== CST3, Cystatin C in Chlorocebus sabaeus ==

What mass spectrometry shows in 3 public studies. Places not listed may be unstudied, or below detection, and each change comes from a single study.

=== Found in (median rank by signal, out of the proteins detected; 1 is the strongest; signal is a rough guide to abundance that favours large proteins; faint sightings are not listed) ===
• COS-7 cells [rank 1900 of 7900 (1 study)]
• Vero E6 cells (Chlorocebus sabaeus with Severe acute respiratory syndrome coronavirus 2) [rank 1600 of 5300 (2 studies, 820 to 2400)]

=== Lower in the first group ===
• Vero E6 African green monkey kidney cells; SARS-CoV-2 infection (24 h) vs mock: 3.2x (n=3)